## ALG6 – Dolichyl pyrophosphate Man9GlcNAc2 alpha-1,3-glucosyltransferase, Gallus gallus [Q802T2]

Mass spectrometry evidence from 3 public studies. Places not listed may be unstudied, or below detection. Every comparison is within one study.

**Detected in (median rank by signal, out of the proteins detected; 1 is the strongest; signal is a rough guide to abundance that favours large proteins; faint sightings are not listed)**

- liver; #1900 of 5300 (1 study)
- chondrogenic micromass culture; #2700 of 5900 (1 study)

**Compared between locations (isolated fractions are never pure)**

- Gallus gallus embryo cells | migrasomes (collagen) vs cell body | 2.1-fold higher (n=3)